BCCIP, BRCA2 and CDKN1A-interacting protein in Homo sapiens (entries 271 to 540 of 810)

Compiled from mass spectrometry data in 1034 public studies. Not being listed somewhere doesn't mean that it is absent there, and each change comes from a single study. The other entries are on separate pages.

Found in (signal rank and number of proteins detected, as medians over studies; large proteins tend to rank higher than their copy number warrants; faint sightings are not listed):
  naive pluripotent stem cells [#1400 of 4300 (1 study)]
  Burkitt lymphoma tumor [#1500 of 4900 (1 study)]
  C1R cells [#1000 of 2200 (1 study)]
  SW480 cells [#1800 of 6700 (8 studies, middle half 1600 to 2000)]
  HMEC-1 cells [#1300 of 3300 (1 study)]
  dermal lymphatic endothelial cells [#1500 of 4600 (1 study)]
  T-ALL cells [#1500 of 4800 (2 studies, 1200 to 1800)]
  Calu-3 cells (Homo sapiens with Severe acute respiratory syndrome coronavirus 2) [#1900 of 7400 (4 studies, 1600 to 2300)]
  Caco-2 cells (Homo sapiens with Severe acute respiratory syndrome coronavirus 2) [#1600 of 5100 (4 studies, 780 to 2500)]
  QH cells [#1300 of 3500 (1 study)]
  P12-ICHIKAWA cells [#1300 of 3300 (1 study)]
  SUIT-2 cells [#1100 of 2300 (2 studies, 1000 to 1100)]
  H441 cells [#2000 of 7700 (2 studies, 1600 to 2300)]
  OV81.2 cells [#1900 of 7200 (1 study)]
  alveolar type 2 epithelial cells [#1100 of 2600 (1 study)]
  RH36 cells [#1500 of 4300 (1 study)]
  HMC3 cells [#2000 of 8100 (2 studies, 1800 to 2300)]
  LN-229 cells [#1200 of 2900 (1 study)]
  Hep3B2.1-7 cells [#1800 of 6600 (1 study)]
  HaCaT cells [#1400 of 3900 (7 studies, 680 to 3200)]
  MOLT-16 cells [#1300 of 3400 (1 study)]
  KM12C cells [#1900 of 6800 (1 study)]
  A-498 cells [#1700 of 5300 (2 studies, 1100 to 2200)]
  HCCLM3 cells [#1800 of 5800 (1 study)]
  endothelial cells [#1500 of 4300 (1 study)]
  kidney organoids [#1400 of 3800 (2 studies, 1200 to 1600)]
  SUP-T1 cells [#1300 of 3100 (1 study)]
  AGS cells [#1700 of 5300 (3 studies, 1600 to 1800)]
  cultured adipocytes [#1800 of 6000 (1 study)]
  BEAS-2B cells [#1700 of 5100 (2 studies, 1100 to 2300)]
  fibroblasts (Homo sapiens with human cytomegalovirus) [#1900 of 6600 (1 study)]
  MDA-MB-468 cells [#1700 of 5600 (5 studies, 950 to 2700)]
  HUVEC [#1900 of 6500 (5 studies, 1900 to 2900)]
  memory T cells [#1700 of 5500 (1 study)]
  SH-SY5Y cells [#2000 of 7300 (14 studies, middle half 1500 to 2400)]
  embryoid bodies [#2000 of 7200 (1 study)]
  aortic smooth muscle cells [#1700 of 5300 (1 study)]
  LNCaP AI cells [#2000 of 6700 (1 study)]
  Flp-In T-REx 293 cells [#2200 of 8300 (1 study)]
  LS174T cells [#1700 of 4700 (2 studies, 1300 to 2000)]
  iPSC-derived podocytes [#1400 of 3400 (1 study)]
  OKF6/TERT1 cells [#1600 of 4100 (1 study)]
  HPAC cells [#1200 of 2400 (3 studies, 1100 to 1200)]
  VCaP cells [#1900 of 6300 (2 studies, 1600 to 2300)]
  HFFF-TERT fibroblasts (Homo sapiens with Vaccinia virus) [#2000 of 6900 (2 studies, 1100 to 3000)]
  HFFF-TERT fibroblasts [#2000 of 6900 (2 studies, 1100 to 3000)]
  LN-18 cells [#1200 of 2300 (1 study)]
  ACH-3P cells [#1200 of 2600 (1 study)]
  primary hepatocytes [#1800 of 5400 (2 studies, 1600 to 2000)]
  Caco-2 cells [#1600 of 4500 (7 studies, 500 to 2700)]
  LGG275 astrocytoma cells [#1800 of 5300 (1 study)]
  esophagus [#1900 of 5800 (3 studies, 1300 to 3500)]
  SW48 cells [#1400 of 3400 (1 study)]
  thymus [#1400 of 3100 (1 study)]
  A673 cells [#1900 of 5900 (2 studies, 1700 to 2100)]
  Capan-2 cells [#1200 of 2400 (3 studies, 1100 to 1500)]
  SaOS-2 cells [#1800 of 5400 (2 studies, 1400 to 2200)]
  Ewing sarcoma xenograft tumors (Homo sapiens with Mus musculus) [#1800 of 5600 (1 study)]
  NT2-D1 cells [#1700 of 4800 (1 study)]
  C-28/I2 cells [#1500 of 3800 (1 study)]
  HT-1080 cells [#1800 of 5000 (5 studies, 470 to 3300)]
  neural stem cells [#2300 of 8400 (2 studies, 1400 to 3100)]
  IGROV1 cells [#1800 of 5200 (1 study)]
  BxPC-3 cells [#1400 of 3300 (3 studies, 1200 to 1400)]
  OCI-AML2 cells [#1800 of 5200 (2 studies, 1100 to 2500)]
  coronary artery endothelial cells [#1600 of 3900 (4 studies, 1100 to 2900)]
  THP-1 cells (Homo sapiens with Semliki Forest virus) [#1800 of 4900 (1 study)]
  H1299 cells [#2100 of 7300 (3 studies, 760 to 3200)]
  92-1 cells [#1400 of 2900 (1 study)]
  UMRC-2 cells [#1200 of 2400 (1 study)]
  EA.hy926 cells [#2200 of 7900 (2 studies, 1100 to 3400)]
  BE(2)-C cells [#1900 of 5400 (2 studies, 690 to 3000)]
  SiHa cells (Homo sapiens with Human papillomavirus type 16) [#1600 of 3900 (1 study)]
  neural stem cell spheroids [#1300 of 2600 (1 study)]
  HLE-B3 cells [#1700 of 4600 (1 study)]
  endothelial colony forming cells [#2300 of 8300 (1 study)]
  SCC-25 cells [#1500 of 3300 (1 study)]
  iPSC-derived midbrain progenitor cells [#2100 of 6700 (1 study)]
  TIG-3 cells [#2100 of 6700 (1 study)]
  T cells [#1600 of 3900 (6 studies, 1100 to 1700)]
  NCI-H838 cells [#1500 of 3100 (1 study)]
  Patu-T cells [#1400 of 2800 (1 study)]
  SK-MEL-2 cells [#2100 of 6600 (1 study)]
  HFFF-TERT fibroblasts (Homo sapiens with Human betaherpesvirus 5) [#2200 of 7000 (2 studies, 2000 to 2400)]
  iPSC-derived macrophages [#2100 of 6400 (2 studies, 2000 to 2200)]
  brain endothelial cells [#2400 of 8500 (1 study)]
  THP-1 macrophages (Homo sapiens with Vaccinia virus) [#2200 of 7200 (1 study)]
  BPH1 cells [#1000 of 1600 (1 study)]
  MOLT-4 cells [#1900 of 5600 (2 studies, 1600 to 2300)]
  CD34+ hematopoietic stem/progenitor cells [#2200 of 7000 (1 study)]
  pancreatic stellate cells [#1700 of 4200 (1 study)]
  colon organoids [#1900 of 5400 (2 studies, 1900 to 2000)]
  DAOY cells [#2000 of 5900 (2 studies, 1800 to 2200)]
  UPMD2 cells [#1500 of 3200 (1 study)]
  gastric cancer cell lines [#2300 of 7500 (1 study)]
  osteoblasts [#2200 of 7100 (1 study)]
  stem cell-derived cerebral organoids [#2000 of 5600 (1 study)]
  Huh7 cells (Homo sapiens with MERS coronavirus) [#2200 of 6900 (1 study)]
  U251 cells [#2000 of 5400 (3 studies, 1900 to 2100)]
  AC16 cells (Homo sapiens with Severe acute respiratory syndrome coronavirus 2) [#1800 of 4400 (1 study)]
  cerebral organoids [#2100 of 6100 (7 studies, 1500 to 3600)]
  MCF-7 cells [#1900 of 4800 (28 studies, middle half 1400 to 2200)]
  IMR-90 cells [#2300 of 7500 (1 study)]
  KYSE-270 cells [#2400 of 8300 (1 study)]
  AML cells [#2000 of 5800 (4 studies, 1200 to 3400)]
  NCI-H23 cells [#2000 of 5400 (2 studies, 1100 to 2900)]
  CD4+CCR6+ T cells [#1900 of 5000 (1 study)]
  induced regulatory T cells [#1600 of 3500 (1 study)]
  SW480 and SW620 cells [#1600 of 3700 (1 study)]
  H4 neuroglioma cells [#1600 of 3500 (1 study)]
  SK-N-SH cells (Homo sapiens with Severe acute respiratory syndrome coronavirus 2) [#1800 of 4600 (1 study)]
  urothelial tumoroids [#1700 of 3800 (1 study)]
  brain microvascular endothelial cells [#1900 of 4900 (5 studies, 1500 to 2100)]
  telencephalic organoids [#2100 of 5900 (1 study)]
  air-liquid interface bronchial epithelial cultures (Homo sapiens with Rhinovirus C) [#1200 of 1900 (1 study)]
  trophoblast stem cells [#2000 of 5200 (2 studies, 1700 to 2300)]
  Calu-3 cells [#2400 of 7400 (2 studies, 1900 to 2800)]
  iPSC-derived endothelial cells [#2200 of 6700 (1 study)]
  dental pulp stem cells [#1800 of 4400 (1 study)]
  SU.86.86 cells [#2400 of 7900 (1 study)]
  CD8+ T cells [#1400 of 2800 (2 studies, 1300 to 1600)]
  DKFZ-BT66 cells [#2100 of 5700 (1 study)]
  AsPC-1 cells [#2000 of 5300 (2 studies, 1000 to 3000)]
  RPTEC/TERT1 cells [#1600 of 3300 (2 studies, 1400 to 1800)]
  patient-derived glioblastoma cells [#1800 of 4100 (1 study)]
  Hs 766T cells [#1300 of 2100 (1 study)]
  LPS141 cells [#2300 of 6600 (1 study)]
  prostate cancer organoids [#2400 of 7100 (1 study)]
  KBM-7 cells [#2500 of 7500 (1 study)]
  NIH:OVCAR-3 cells [#2000 of 4900 (1 study)]
  SK-N-SH cells (Homo sapiens with West Nile virus) [#1600 of 3200 (1 study)]
  peripheral blood AML blasts [#2100 of 5500 (1 study)]
  trophectoderm stem cells [#1600 of 3000 (1 study)]
  glioblastoma stem cells [#1700 of 3400 (1 study)]
  SK-N-SH cells (Homo sapiens with Japanese encephalitis virus) [#1600 of 3200 (1 study)]
  T47D cells [#2000 of 4800 (7 studies, 1300 to 3500)]
  SK-N-SH cells [#1600 of 3300 (1 study)]
  CFPAC-1 cells [#1300 of 2200 (2 studies, 1200 to 1500)]
  podocytes [#1400 of 2400 (1 study)]
  HSB-2 cells [#1700 of 3300 (1 study)]
  peripheral blood leukemia cells [#2200 of 5600 (3 studies, 1900 to 2300)]
  lung tumor [#2400 of 6800 (2 studies, 640 to 4100)]
  mesenchymal stem cells [#2400 of 6900 (2 studies, 2100 to 2700)]
  renal proximal tubular epithelial cells (Homo sapiens with BK polyomavirus) [#2500 of 7500 (1 study)]
  cardiac organoids [#2400 of 6600 (1 study)]
  bladder cancer cell lines [#2000 of 4900 (1 study)]
  esophageal epithelium [#1500 of 2500 (1 study)]
  GAMG cells [#2400 of 7000 (2 studies, 2100 to 2800)]
  renal proximal tubular epithelial cells [#2600 of 7500 (1 study)]
  OVSAHO cells [#2100 of 5000 (1 study)]
  HCC827 cells [#2000 of 4500 (2 studies, 600 to 3400)]
  KGN cells [#1900 of 4100 (3 studies, 910 to 2100)]
  DKFZ-BT40 cells [#2200 of 5600 (1 study)]
  NB1 cells [#2700 of 8300 (2 studies, 1700 to 3800)]
  urothelial cells (Homo sapiens with BK polyomavirus) [#2600 of 7500 (1 study)]
  CD34+ bone marrow cells [#1900 of 4100 (1 study)]
  SK-OV-3 cells [#1900 of 3900 (3 studies, 1900 to 3200)]
  THP-1 macrophages [#2200 of 5200 (6 studies, 950 to 2600)]
  Huh7 cells (Homo sapiens with SARS coronavirus) [#2400 of 6500 (1 study)]
  CaOV3 cells [#2100 of 5000 (1 study)]
  pericytes (Homo sapiens with Human immunodeficiency virus 1 with Severe acute respiratory syndrome coronavirus 2) [#2400 of 6500 (1 study)]
  ERα-CALUX cells [#2100 of 4700 (1 study)]
  SW1990 cells [#2500 of 7000 (1 study)]
  myotubes [#2100 of 4800 (1 study)]
  adipose-derived stem cells [#1700 of 3100 (1 study)]
  urothelial cells [#2600 of 7500 (1 study)]
  IMR-32 cells [#1700 of 3200 (1 study)]
  SCC13 cells [#2000 of 4400 (1 study)]
  iPSC-derived neuronal cells [#2700 of 7600 (1 study)]
  monocytes (Homo sapiens with Zika virus) [#1700 of 2800 (1 study)]
  kidney tubular epithelial cells [#3000 of 9200 (1 study)]
  AML blasts [#2400 of 5800 (2 studies, 2300 to 2400)]
  kidney endothelial cells [#2900 of 8500 (1 study)]
  glioblastoma cells [#2300 of 5400 (4 studies, 1000 to 3000)]
  CD4+ T cells [#2700 of 7700 (3 studies, 1700 to 4000)]
  Hs 578T cells [#2300 of 5600 (2 studies, 1800 to 2900)]
  peripheral blood leukocytes [#2000 of 4100 (1 study)]
  low-density neutrophils [#1800 of 3200 (1 study)]
  NCI-H292 cells [#1400 of 2000 (1 study)]
  BT-474 cells [#2400 of 5800 (4 studies, 1900 to 3100)]
  pericytes (Homo sapiens with Severe acute respiratory syndrome coronavirus 2) [#2500 of 6500 (1 study)]
  stratum corneum [#1900 of 3500 (1 study)]
  UPMM3 cells [#1800 of 3200 (1 study)]
  patient-derived tumoroids [#2600 of 6600 (1 study)]
  iPSC-derived neurons [#2600 of 6800 (6 studies, 470 to 4500)]
  VM-Cub-1 cells [#1600 of 2400 (1 study)]
  placenta barrier model [#2700 of 7000 (1 study)]
  aortic endothelial cells [#2500 of 6100 (2 studies, 2300 to 2700)]
  low-grade serous ovarian carcinoma cell lines [#2400 of 5500 (1 study)]
  lung endothelial cells [#3000 of 8500 (1 study)]
  pancreatic duct-like organoids [#2300 of 5000 (2 studies, 2000 to 2600)]
  K029A cells [#2600 of 6600 (1 study)]
  endometrium [#2100 of 4000 (1 study)]
  OCI cells [#1700 of 2900 (1 study)]
  blastocyst [#2500 of 5800 (1 study)]
  ovarian tumor [#2800 of 7300 (3 studies, 1700 to 3300)]
  WM239A cells [#2800 of 7200 (1 study)]
  CD8+ CAR-T cells [#2600 of 6400 (1 study)]
  HFF-1 cells [#2400 of 5400 (3 studies, 2000 to 3600)]
  NCH82 cells [#1700 of 2600 (1 study)]
  MRC-5 cells [#2300 of 4700 (2 studies, 1100 to 3400)]
  MD55A3 cells [#2900 of 7700 (1 study)]
  bone marrow stromal stem cells [#2000 of 3700 (1 study)]
  limbal epithelial stem cells [#2100 of 4100 (1 study)]
  HK-2 cells [#2300 of 4600 (2 studies, 1900 to 2600)]
  iPSC-derived neural cells [#3100 of 8300 (1 study)]
  HSMM-C3 cells [#2200 of 4100 (1 study)]
  urothelial tumor cells [#2100 of 3700 (1 study)]
  induced neurons [#2800 of 6700 (4 studies, 2100 to 5400)]
  exocrine pancreas [#2600 of 5800 (2 studies, 2400 to 2700)]
  iPSC-derived dopaminergic neurons [#3200 of 8800 (1 study)]
  cortical organoids [#2400 of 4900 (3 studies, 1600 to 2800)]
  choroid plexus organoids [#2700 of 6300 (1 study)]
  medulloblastoma [#3000 of 7700 (2 studies, 2300 to 3700)]
  bone marrow mesenchymal progenitor cells [#2000 of 3500 (1 study)]
  HSC-6 cells [#2000 of 3200 (1 study)]
  fibroblasts [#2800 of 6800 (5 studies, 1600 to 4300)]
  HFF-1 cells (Homo sapiens with Human betaherpesvirus 5) [#2500 of 5100 (1 study)]
  stem cell-derived cardiomyocyte aggregates [#2200 of 4000 (1 study)]
  tonsil [#2500 of 5000 (1 study)]
  RPMI-8226 cells [#2700 of 6200 (2 studies, 2700 to 2800)]
  CuFi-5 cells [#2100 of 3700 (1 study)]
  WaGa cells (Homo sapiens with Merkel cell polyomavirus) [#2300 of 4200 (1 study)]
  Ewing sarcoma cells [#3000 of 7300 (1 study)]
  regulatory T cells [#2000 of 3100 (1 study)]
  acute myeloid leukemia cells [#2300 of 4300 (1 study)]
  monocytes [#2100 of 3400 (2 studies, 1700 to 2500)]
  granulosa cells [#2400 of 4600 (2 studies, 1400 to 3400)]
  SW1463 cells [#3300 of 8600 (1 study)]
  kidney [#2400 of 4500 (1 study)]
  HFFF2 cells (Homo sapiens with Human betaherpesvirus 5) [#3000 of 6800 (1 study)]
  lentoid bodies [#3400 of 8700 (1 study)]
  COR-L24 cells [#3300 of 8500 (1 study)]
  pericytes [#2900 of 6500 (1 study)]
  cardiac endothelial cells [#3300 of 8400 (1 study)]
  BT-549 cells [#3000 of 7000 (3 studies, 2000 to 3800)]
  monocyte-derived macrophages [#2800 of 5800 (5 studies, 2500 to 3100)]
  lung microvascular endothelial cells [#2500 of 4600 (1 study)]
  MFM223 and MDA-MB-231 cells [#3100 of 6900 (1 study)]
  iPSC-derived microglia [#3000 of 6700 (2 studies, 1900 to 4100)]
  foreskin fibroblasts [#3100 of 7200 (1 study)]
  KM12L4a cells [#2800 of 5600 (1 study)]
  dermal fibroblasts [#2800 of 5900 (5 studies, 1300 to 4800)]
  microglia [#3100 of 7200 (1 study)]
  mesangial cells [#3100 of 6800 (1 study)]
  fibroblasts (Homo sapiens with Murine respirovirus) [#3200 of 7300 (1 study)]
  enteroids [#2900 of 6300 (1 study)]
  organotypic epidermis [#3100 of 6700 (1 study)]
  PNT1A cells [#2700 of 5300 (1 study)]
  2-cell embryo [#2900 of 6100 (1 study)]
  diffuse intrinsic pontine glioma cells [#2300 of 3800 (1 study)]
  retinal pigment epithelium [#3200 of 7100 (1 study)]
  D283 Med cells [#3700 of 9600 (1 study)]
  colorectal tumor [#3000 of 6100 (3 studies, 1600 to 3300)]
  brainstem organoids [#2100 of 3000 (1 study)]
  epidermis of skin equivalent [#2300 of 3700 (1 study)]
  hepatic progenitor cells [#2200 of 3400 (1 study)]
  soleus muscle [#2900 of 5800 (1 study)]
  melanoma [#3300 of 7400 (2 studies, 1600 to 5000)]
  internal thoracic artery endothelial cells [#2100 of 3000 (1 study)]
  double-positive cells [#2900 of 5800 (1 study)]
  pluripotent stem cell-derived neurons [#2500 of 4100 (1 study)]
  differentiated neural progenitor cells [#3000 of 5900 (1 study)]
  BT-20 cells [#3000 of 6000 (2 studies, 1500 to 4500)]
  liver sinusoidal endothelial cells [#3200 of 6800 (1 study)]
  ARPE-19 cells [#3100 of 6600 (2 studies, 2200 to 4100)]
  iPSC-derived retinal pigment epithelium [#3400 of 7600 (1 study)]
  lung adenocarcinoma cells [#3300 of 7100 (2 studies, 2300 to 4300)]
  skin fibroblasts [#2600 of 4300 (6 studies, 1500 to 4900)]
  nasal epithelium ALI culture [#2600 of 4300 (1 study)]